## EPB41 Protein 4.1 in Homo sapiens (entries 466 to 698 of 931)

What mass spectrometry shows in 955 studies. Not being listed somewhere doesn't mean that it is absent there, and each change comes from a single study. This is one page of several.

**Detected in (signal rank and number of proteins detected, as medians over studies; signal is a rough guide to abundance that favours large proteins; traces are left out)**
- luminal progenitor cells: rank 3200 of 5800 (1 study)
- bone marrow mesenchymal stem cells: rank 3500 of 7100 (1 study)
- cervical squamous cell carcinoma cells: rank 3300 of 6300 (1 study)
- HEK293A cells: rank 2800 of 4400 (1 study)
- HaCaT cells: rank 3900 of 8400 (3 studies, 3600 to 5400)
- iPSC-derived cardiomyocytes: rank 3300 of 6100 (4 studies, 1400 to 4000)
- H4 cells: rank 3000 of 5100 (1 study)
- kidney endothelial cells: rank 3900 of 8500 (1 study)
- A375 cells: rank 3500 of 6500 (8 studies, middle half 3200 to 3800)
- pluripotent stem cells: rank 3300 of 5600 (1 study)
- SaOS-2 cells: rank 3600 of 7000 (1 study)
- Capan-2 cells: rank 3100 of 4900 (1 study)
- bone marrow mesenchymal stromal cells: rank 3300 of 5800 (1 study)
- ML-2 cells: rank 3300 of 5800 (1 study)
- A431 cells: rank 3900 of 8000 (2 studies, 3600 to 4200)
- MDA-MB-415 cells: rank 2800 of 4000 (1 study)
- SNU-387 cells: rank 3500 of 6300 (2 studies, 3100 to 3900)
- Calu-3 cells (Homo sapiens with Severe acute respiratory syndrome coronavirus 2): rank 3800 of 7400 (3 studies, 3600 to 4300)
- astrocytes (Homo sapiens with Human immunodeficiency virus 1 with Severe acute respiratory syndrome coronavirus 2): rank 3300 of 5600 (1 study)
- dermal fibroblasts: rank 3400 of 5900 (3 studies, 1800 to 3400)
- HT-1080 cells: rank 4100 of 8500 (2 studies, 3600 to 4500)
- granulosa cells: rank 3300 of 5700 (1 study)
- interventricular septum: rank 3300 of 5400 (1 study)
- intermediate monocytes: rank 2900 of 4100 (1 study)
- transplanted colon organoids: rank 3100 of 4700 (1 study)
- LM2 cells: rank 3800 of 7100 (1 study)
- astrocytes (Homo sapiens with Severe acute respiratory syndrome coronavirus 2): rank 3400 of 5600 (1 study)
- jejunal enterocytes: rank 3600 of 6200 (1 study)
- D283 Med cells: rank 4400 of 9600 (1 study)
- Calu-3 cells: rank 3900 of 7400 (2 studies, 3500 to 4300)
- ERα-CALUX cells: rank 3200 of 4700 (1 study)
- white matter: rank 3800 of 6900 (1 study)
- organotypic epidermis: rank 3800 of 6700 (1 study)
- proximal tubular epithelial cells: rank 3700 of 6400 (1 study)
- colon cancer cells: rank 3600 of 6100 (1 study)
- MelJuSo cells: rank 3800 of 6700 (1 study)
- lung endothelial cells: rank 4300 of 8500 (1 study)
- A549 cells: rank 4000 of 7400 (11 studies, middle half 3100 to 4200)
- HMC3 cells: rank 4200 of 8100 (2 studies, 3600 to 4800)
- choroid plexus organoids: rank 3700 of 6300 (1 study)
- liver sinusoidal endothelial cells: rank 3900 of 6800 (1 study)
- AsPC-1 cells: rank 3800 of 6700 (1 study)
- differentiated neural progenitor cells: rank 3600 of 5900 (1 study)
- Caco-2 cells (Homo sapiens with Severe acute respiratory syndrome coronavirus 2): rank 3400 of 5200 (3 studies, 2200 to 3400)
- astrocytes: rank 3500 of 5600 (1 study)
- UM-UC-3 cells: rank 3400 of 5200 (1 study)
- brain endothelial cells: rank 4400 of 8500 (1 study)
- Ishikawa cells: rank 3900 of 6800 (1 study)
- lymphoma cell lines: rank 4700 of 9100 (1 study)
- Hs 578T cells: rank 3600 of 5500 (1 study)
- aortic endothelial cells: rank 4500 of 8600 (1 study)
- intestinal epithelial cell monolayers: rank 3700 of 5500 (1 study)
- HaCaT cells (Homo sapiens with Human alphaherpesvirus 1): rank 3800 of 5800 (1 study)
- HUVEC-CS cells: rank 3800 of 5900 (1 study)
- mesenchymal stem cells: rank 4200 of 7200 (2 studies, 3900 to 4500)
- OV231 cells: rank 4200 of 7200 (1 study)
- BT-20 cells: rank 3900 of 6000 (2 studies, 2400 to 5300)
- ovarian clear cell carcinoma cells: rank 3900 of 6100 (1 study)
- iPSC-derived astrocytes (Homo sapiens with JC polyomavirus): rank 4400 of 7600 (1 study)
- OECM-1 cells: rank 4100 of 6700 (1 study)
- WM239A cells: rank 4300 of 7100 (1 study)
- OVCAR-3 cells: rank 4700 of 8700 (2 studies, 4600 to 4800)
- hTERT RPE-1 cells: rank 4500 of 7800 (2 studies, 3900 to 5100)
- SK-MEL-2 cells: rank 4200 of 6600 (1 study)
- PEO1 cells: rank 4100 of 6300 (1 study)
- kidney tubular epithelial cells: rank 5000 of 9200 (1 study)
- RCC4 cells: rank 4100 of 6300 (1 study)
- fibroblasts (Homo sapiens with Human betaherpesvirus 5): rank 4300 of 6900 (1 study)
- T47D cells: rank 4300 of 6900 (1 study)
- fibroblasts: rank 4300 of 6800 (1 study)
- foreskin fibroblasts: rank 4500 of 7200 (1 study)
- OV81.2 cells: rank 4500 of 7200 (1 study)
- trophectoderm-like cells: rank 5000 of 8600 (1 study)
- jejunal mucosa: rank 4400 of 6400 (1 study)
- MFM223 and MDA-MB-231 cells: rank 4600 of 6900 (1 study)
- NCI-H1975 cells: rank 5000 of 7900 (1 study)
- SK-MEL-147 cells: rank 5000 of 8000 (1 study)
- A549-hACE2 cells (Homo sapiens with Severe acute respiratory syndrome coronavirus 2): rank 4600 of 6700 (1 study)
- placenta barrier model: rank 4900 of 7200 (1 study)
- IMR-90 cells: rank 5400 of 8100 (1 study)
- hippocampal graft (Homo sapiens with Mus musculus): rank 5300 of 7600 (1 study)
- NCI-H2030 cells: rank 5400 of 7900 (1 study)
- NALM-6 cells: rank 5700 of 8100 (1 study)

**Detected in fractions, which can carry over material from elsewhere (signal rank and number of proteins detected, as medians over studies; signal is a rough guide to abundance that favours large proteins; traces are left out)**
- red blood cells, membranes: rank 9 of 770 (2 studies, 7 to 11)
- red blood cells, membrane vesicles: rank 13 of 410 (1 study)
- lens, urea-insoluble fraction: rank 17 of 400 (1 study)
- SH-SY5Y cells, cell surface: rank 49 of 2300 (1 study)
- hemodialysis filter membrane eluate, eluate: rank 48 of 1000 (1 study)
- CD4+ T cells, cell surface: rank 43 of 420 (1 study)
- K562 cells, lysosomes: rank 140 of 3700 (1 study)
- SH-SY5Y cells, mitochondria: rank 140 of 3000 (1 study)
- Ewing sarcoma xenograft tumors, plasma membrane (Homo sapiens with Mus musculus): rank 120 of 1800 (1 study)
- adipocytes, extracellular vesicles: rank 92 of 920 (1 study)
- NLF cells, plasma membrane: rank 220 of 4300 (1 study)
- K562 cells, extracellular vesicles: rank 140 of 1700 (2 studies, 61 to 220)
- IMR-5 cells, plasma membrane: rank 230 of 4500 (1 study)
- NGP cells, plasma membrane: rank 260 of 5500 (1 study)
- K562 cells, lysosomal insoluble fraction: rank 210 of 3600 (1 study)
- regulatory T cells, extracellular vesicles: rank 120 of 840 (1 study)
- K562 cells, mitochondria insoluble fraction: rank 230 of 2700 (1 study)
- neuroblastoma xenograft, plasma membrane: rank 290 of 4300 (1 study)
- breast adipose tissue, extracellular vesicles: rank 220 of 2300 (1 study)
- NB-EBC1 cells, plasma membrane: rank 330 of 5000 (1 study)
- K562 cells, mitochondria soluble fraction: rank 220 of 2200 (1 study)
- stromal vascular fraction, extracellular vesicles: rank 94 of 390 (1 study)
- K562 cells, NP-40-soluble fraction: rank 360 of 5400 (1 study)
- K562 cells, mitochondria: rank 280 of 3100 (1 study)
- SH-SY5Y cells, plasma membrane: rank 390 of 4600 (1 study)
- plasma cells, cell surface: rank 380 of 3500 (1 study)
- CD4+ T cells, extracellular vesicles: rank 210 of 1000 (1 study)
- Kelly cells, plasma membrane: rank 380 of 3400 (1 study)
- NBL-S cells, plasma membrane: rank 460 of 4800 (1 study)
- Expi293F cells, extracellular vesicles: rank 360 of 2900 (1 study)
- MT-2 cells, extracellular vesicles (Homo sapiens with human T-lymphotropic virus 1): rank 160 of 570 (1 study)
- HEK293T cells, gel filtration complex fractions: rank 270 of 1500 (1 study)
- cerebral cortex, microvessels: rank 570 of 6100 (1 study)
- bone marrow, extracellular vesicles: rank 240 of 950 (1 study)
- BLaER1 cells, chromatin: rank 540 of 4800 (1 study)
- blood plasma, extracellular vesicles: rank 230 of 830 (5 studies, 120 to 330)
- MDA-MB-231 cells, extracellular vesicles: rank 370 of 2000 (1 study)
- HEK293 cells, mitochondria: rank 580 of 5200 (4 studies, 270 to 1100)
- metastatic melanoma tissue, extracellular vesicles: rank 660 of 6000 (1 study)
- C91/PL cells, virions (Homo sapiens with Human T-lymphotropic virus 1): rank 400 of 2100 (1 study)
- skeletal muscle, mitochondria-enriched fraction: rank 300 of 1100 (1 study)
- Jurkat cells, extracellular vesicles: rank 590 of 4100 (2 studies, 340 to 840)
- HEK293T cells, extracellular vesicles: rank 440 of 2100 (3 studies, 330 to 450)
- LAPC-4 cells, extracellular vesicles: rank 750 of 5600 (1 study)
- SK-N-BE(2)-C cells, plasma membrane: rank 720 of 4900 (1 study)
- liver, RIPA-insoluble fraction: rank 430 of 1600 (1 study)
- liver, RIPA-soluble fraction: rank 550 of 2200 (1 study)
- HEK293T cells, lysosomes: rank 620 of 2700 (1 study)
- HEK293 cells, nucleoplasm: rank 750 of 3400 (1 study)
- ascites, extracellular vesicles: rank 710 of 2900 (1 study)
- kidney organoids, cellular fraction: rank 870 of 4100 (1 study)
- blood plasma, depleted of abundant proteins: rank 820 of 3500 (2 studies, 240 to 1400)
- retina, lysis buffer extract: rank 930 of 4400 (1 study)
- HBEC34-KT cells, culture medium: rank 1000 of 5000 (1 study)
- liver, microsomes: rank 890 of 3800 (1 study)
- retina, RIPA buffer extract: rank 980 of 4600 (1 study)
- MM.1S cells, cell surface: rank 790 of 2900 (1 study)
- HAP1 cells, mitochondria: rank 800 of 2700 (1 study)
- HCT116 cells, membranes: rank 960 of 3800 (1 study)
- A549 cells, early endosomes (Homo sapiens with Influenza A virus): rank 1500 of 7400 (1 study)
- spinal cord, synaptoneurosomes: rank 1300 of 5500 (1 study)
- HEK293 cells, soluble fraction: rank 1200 of 4300 (1 study)
- HEK293T cells, microsomes: rank 1500 of 6400 (1 study)
- Huh7 cells, nucleus: rank 1200 of 4200 (1 study)
- HEK293 cells, chromatin: rank 1300 of 4500 (1 study)
- LS1034 cells, culture medium: rank 1500 of 5700 (1 study)
- A549 cells, late endosomes (Homo sapiens with Influenza A virus): rank 1900 of 7200 (1 study)

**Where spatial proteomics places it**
- mitochondrion (UniProt gives cytoplasm and cytoskeleton): NCI-H1975 cells, NCI-H2009 cells, NCI-H727 cells
- mitochondrial matrix (UniProt gives cytoplasm and cytoskeleton): HCC827 cells, NCI-H322 cells

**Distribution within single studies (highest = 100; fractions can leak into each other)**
- bone cancer cell lines 100, haematopoietic and lymphoid cancer cell lines 60, prostate cancer cell lines 48, biliary tract cancer cell lines 46, down to thyroid cancer cells 16
- HBMEC/ciB cells plasma membrane 100, hCMEC/D3 cells plasma membrane 79, HBMEC/ciB cells crude membranes 47, hCMEC/D3 cells crude membranes 46
- HCC1187 cells 100, HCC1569 cells 62, HCC70 cells 56, LCC2 cells 48, down to BT-549 cells 28
- HCC1599 cells 100, HCC2157 cells 91, SUM185PE cells 86, MDA-MB-453 cells 83, down to BT-549 cells 30
- hepatocytes 100, Kupffer cells 39, liver sinusoidal endothelial cells 22, hepatic stellate cells 2
- embryoid bodies 100, induced pluripotent stem cells 56, foreskin fibroblasts 18
- embryoid bodies 100, embryonic stem cells 78, foreskin fibroblasts 36
- embryonic stem cells 100, embryoid bodies 88, foreskin fibroblasts 48
- HEL92.1.7 cells 100, RS4;11 cells 59, UT-7 cells 57, ME-1 cells 54, down to ML-2 cells 8
- SK-MEL-1 cells 100, SH-4 cells 88, A375 cells 78, G-361 cells 76, down to RPMI-7951 cells 35
- KYSE-270 cells 100, TT cells 83, COR-L24 cells 58, SU.86.86 cells 41
- induced pluripotent stem cells 100, iPSC-derived endothelial cells 24
- HEK293T cells 100, Jurkat cells 86, SK-N-AS cells 44, CAL-33 cells 15
- stromal vascular fraction 100, white adipose tissue 51, adipocytes 22
- HEK293T cells 100, HCT116 cells 31, U2OS cells 17, RPE1 cells 13
- HuH-1 cells 100, HepG2 cells 91, HuH-6 cells 81, Huh7 cells 53, down to HLE cells 14
- K562 cells 100, Jurkat cells 27, A431 cells 14, LPS141 cells 13, down to NCI-H2030 cells 6
- U266 cells extracellular vesicles 100, MM.1S cells extracellular vesicles 14, H929 cells extracellular vesicles 10
- MIA PaCa-2 cells 100, HPAC cells 85, PANC-1 cells 76, AsPC-1 cells 56, down to SW1990 cells 24
- K562 cells 100, HEK293 cells 54, Jurkat cells 52, LNCaP cells 35, down to A549 cells 7
- HuH-1 cells 100, HepG2 cells 90, Huh-6 cells 80, Huh7 cells 53, down to PH5CH-LTm cells 12
- fractions of blood plasma: extracellular vesicles 100
- red blood cells 100, reticulocytes 64, bone marrow reticulocytes 29
- K562 cells 100, MOLM-16 cells 81, NOMO-1 cells 18
- fractions of MDA-MB-231 cells: small extracellular vesicles 100, motile vesicles 60, large extracellular vesicles 46, blebbisomes 32

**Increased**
- 6 Gy irradiation (48 h) vs untreated, in PBRM1 knockout cells, in human 1BR3-hTERT immortalized fibroblasts: 1.6x (n=2)
- 22Rv1 prostate cancer cells vs benign RWPE-1 cells, both in MEM, in human 22Rv1 prostate cancer cells vs human RWPE-1 benign prostate epithelial cells: 1.9x (n=3)
- 0.1% blood spike-in vs no blood, in cerebrospinal fluid from human donors: 15x (n=4)
- 1% blood spike-in vs no blood, in cerebrospinal fluid from human donors: 50x (n=4)
- doxycycline-induced anti-PRSS35 shRNA vs anti-PRSS35 shRNA without doxycycline (DMSO), in extracellular matrix purified from cultured human dermal fibroblasts with inducible shRNA, treated with sorbitol: 1.8x (n=3)
- conversion into adipocyte-like cells vs non-converted fibroblasts, in normal human dermal fibroblasts cultured in vitro: 12x (n=6)
- 14 days of differentiation (PBS) vs undifferentiated, in human neural stem cells differentiated in culture for 14 days vs human neural stem cells in culture: 3.3x (n=3)
- rosiglitazone vs solvent control, in adipocytes differentiated in culture from stromal vascular fraction cells of human subcutaneous adipose tissue: 2.5x (n=7)
- embryoid bodies vs iPSCs, in embryoid bodies differentiated from human hi12 iPSCs vs human hi12 induced pluripotent stem cells: 1.7x (n=3)
- polychromatophilic stage vs late basophilic stage, in FACS-sorted erythroid cells from in vitro differentiation of human CD34+ hematopoietic stem and progenitor cells: 1.6x (n=4)
- orthochromatic stage vs polychromatophilic stage, in FACS-sorted erythroid cells from in vitro differentiation of human CD34+ hematopoietic stem and progenitor cells: 2.6x (n=4)
- invasive carcinoma vs FOXJ1-negative epithelium, in laser-microdissected epithelial cells from human fallopian tube lesions and high-grade serous carcinoma: 1.6x (n=6)
- gefitinib-resistant HCC827/GR vs parental HCC827, in human HCC827 lung adenocarcinoma cells: 1.5x (n=3)
- TSPAN2 overexpression vs CD63 overexpression, in extracellular vesicles from human HEK-293T cells: 1.7x (n=3)
- HNF4A DNA-binding domain deletion vs wild type, at day 16, in immature hepatocytes (day 16 of differentiation) derived from human embryonic stem cells: quantified only in Day 16 DBD mutant (n=4)
- DMAG-17 (3 days) vs untreated, in proliferative early-passage human IMR90 lung fibroblasts: 1.9x (n=3)
- serum starvation (0.01% FBS, 1 day) vs complete medium, in proliferative early-passage human IMR90 lung fibroblasts: 1.8x (n=3)
- Ngn2-induced neurons (18 days) vs hiPSCs, in human hiPSC-derived Ngn2-induced neurons vs human hiPSCs: 3.4x (n=2)
- differentiation time point 10 vs time point 1, in human iPSC-derived NGN2-induced glutamatergic neurons: 2.3x (n=2)
- day 2 vs day 0 of neuronal differentiation, in H9 human embryonic stem cells differentiating into induced neurons by NGN2 induction: 2.2x (n=2)
- day 4 vs day 0 of neuronal differentiation, in H9 human embryonic stem cells differentiating into induced neurons by NGN2 induction: 3x (n=2)
- day 6 vs day 0 of neuronal differentiation, in H9 human embryonic stem cells differentiating into induced neurons by NGN2 induction: 4.9x (n=2)
- day 8 vs day 0 of neuronal differentiation, in H9 human embryonic stem cells differentiating into induced neurons by NGN2 induction: 5.7x (n=2); this study has 2 more such comparisons
- 9 days of differentiation vs undifferentiated iPSCs, in human iPSC-derived NGN2-induced glial-free excitatory neurons (igNeurons) differentiated from iPSCs: 3.2x (n=3)
- day 7 of neuronal induction vs undifferentiated iPSCs, in human iPSC-derived cells carrying doxycycline-inducible NGN2, cultured feeder-free: 4.9x (n=3)
- day 14 of neuronal induction vs undifferentiated iPSCs, in human iPSC-derived cells carrying doxycycline-inducible NGN2, cultured feeder-free: 2.7x (n=3)
- iPSC 201B7 vs parental dermal fibroblasts, in human induced pluripotent stem cells 201B7 vs human dermal fibroblasts HDF1388 in culture: 2.5x (n=3)
- aneurysm tissue without thrombus vs control aorta, in infrarenal abdominal aorta tissue from human adults: 4.7x (n=5)
- TNFα and IL-1β stimulation (14 days) vs unstimulated, in small extracellular vesicles from the supernatant of human iPSC-derived astrocytes: 2.6x (n=5)
- day 3 of neuronal differentiation vs undifferentiated iPSCs, in human KOLF2.1J iPSCs differentiated into neurons in culture: 3.8x (n=5)
- day 7 of neuronal differentiation vs undifferentiated iPSCs, in human KOLF2.1J iPSCs differentiated into neurons in culture: 6.5x (n=5)
- day 10 of neuronal differentiation vs undifferentiated iPSCs, in human KOLF2.1J iPSCs differentiated into neurons in culture: 5.1x (n=5)
- day 14 of neuronal differentiation vs undifferentiated iPSCs, in human KOLF2.1J iPSCs differentiated into neurons in culture: 4.2x (n=5); this study has 2 more such comparisons
- day 5 vs day 0 of doxycycline-induced NGN3 differentiation, in human NGN3-inducible iPSC-derived neurons (NGN3m line) differentiated in culture: 1.8x (n=3)
- day 5 vs day 3 of doxycycline-induced NGN3 differentiation, in human NGN3-inducible iPSC-derived neurons (NGN3m line) differentiated in culture: 2x (n=3)
- LIN28A shRNA knockdown vs scrambled shRNA, in human imatinib-resistant ImR K562 cells transduced with shRNA: 1.3x (n=3)
- LNCaP prostate cancer cells vs benign RWPE-1 cells, both in MEM, in human LNCaP prostate cancer cells vs human RWPE-1 benign prostate epithelial cells: 2.2x (n=3)
- day 15 of differentiation vs day 0, wild type, in human LUHMES cells differentiated towards neurons in culture: 3.2x (n=3)
- WEHI-092 (6 h) vs DMSO, in human MDA-MB-231 breast cancer cells: 2x (n=5)
- differentiation time point 10 vs time point 1, in human iPSC-derived patterned motor neurons: 2.1x (n=2)
- day 21 neural stem cells vs day 0 iPSCs, in 3D neural stem cell spheroids derived from human SBAD2 iPSCs by neural induction vs human SBAD2 induced pluripotent stem cells: 8.1x (n=5)
- RMC-7977 (168 h) vs DMSO, in human PANC-1 pancreatic cancer cells: 2.1x (n=3)
- erythrocytes vs circulating reticulocytes, in human erythrocytes isolated from peripheral blood vs human circulating reticulocytes isolated from peripheral blood: 1.6x (n=4)
- blood frozen at -80 °C for 21 days vs fresh, extruded vesicles, in erythrocyte membrane vesicles extruded from ghosts of human donor erythrocytes: 1.9x (n=3)
- blood frozen at -80 °C for 21 days vs fresh, ultracentrifuged vesicles, in erythrocyte membrane vesicles from human donor erythrocytes, purified by ultracentrifugation on a citrate cushion: 4.2x (n=3)
- day 3 vs day 0 of neuronal induction, 2D culture, in human ReNcell neural stem cells differentiated into neurons: 1.4x (n=2)
- differentiation for 10 days vs undifferentiated, wild type, in human SH-SY5Y neuroblastoma cells: 2.3x (n=3)
- 2 days after wounding vs 1 day after wounding, in full-thickness skin biopsies from leg wounds of healthy older adults: 4.1x (n=14)
- 7 days after wounding vs 1 day after wounding, in full-thickness skin biopsies from leg wounds of healthy older adults: 2.7x (n=14)
- periprosthetic joint infection vs non-infectious arthroplasty failure, in sonicate fluid from arthroplasty components removed at revision surgery from people: 2.6x (n=24)
- 4 days vs 0 min of differentiation, in human pluripotent stem cells differentiating into cerebral organoids: 1.4x (n=4)
- 8 days vs 0 min of differentiation, in human pluripotent stem cells differentiating into cerebral organoids: 1.7x (n=4)
- postoperative leakage vs no leakage, day 1 after surgery, in postoperative abdominal drain fluid from patients after pancreatic surgery: 1.8x (n=14)
- SW620 vs SW480 cells, in human SW620 colorectal adenocarcinoma cells vs human SW480 colorectal adenocarcinoma cells: 1.5x (n=3)
- semantic dementia vs non-demented controls, in laser-microdissected grey matter of temporal cortex from human post-mortem brain: 1.8x (n=22)
- early-onset Alzheimer's disease vs age-matched cognitively unimpaired younger controls, in post-mortem middle temporal lobe grey matter from human donors: 1.9x (n=11)